Title: swsn-7, SWI/SNF chromatin remodeling complex subunit swsn-7 in Caenorhabditis elegans

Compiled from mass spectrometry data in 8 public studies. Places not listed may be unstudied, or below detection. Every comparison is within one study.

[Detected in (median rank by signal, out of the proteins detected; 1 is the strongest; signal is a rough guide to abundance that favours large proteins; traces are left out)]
• whole animal	no. 2300 of 6000 (1 study)
• L4 larva	no. 2500 of 6000 (1 study)
• whole organism	no. 2500 of 5200 (2 studies, 2200 to 2800)
• young adult	no. 3100 of 5400 (1 study)
• whole body	no. 3300 of 5300 (1 study)

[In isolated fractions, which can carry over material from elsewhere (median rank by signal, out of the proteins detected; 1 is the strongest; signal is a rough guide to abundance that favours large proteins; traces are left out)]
• L4 larva, mitochondria	no. 1700 of 5900 (1 study)

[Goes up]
• day 6 vs day 0, wild type — insoluble protein aggregates from Caenorhabditis elegans — 1.7-fold (n=3)
• ufd-3 mutant vs wild type — whole Caenorhabditis elegans worms — 1.7-fold (n=3)

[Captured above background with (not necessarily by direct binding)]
• DAF-16::TurboID pull-down in daf-2(e1370) vs control line pull-down — streptavidin pull-downs of biotinylated proteins from whole Caenorhabditis elegans animals — quantified only in DAF-16 daf-2 (n=3)
• Sip1 pull-down vs pre-immune serum control, at 37 °C — antiserum co-immunoprecipitations from lysate of mixed-stage Caenorhabditis elegans worms — 3.4-fold (n=3)
• Hsp16.2 pull-down vs pre-immune serum control, at 37 °C — antiserum co-immunoprecipitations from lysate of mixed-stage Caenorhabditis elegans worms — 4-fold (n=3)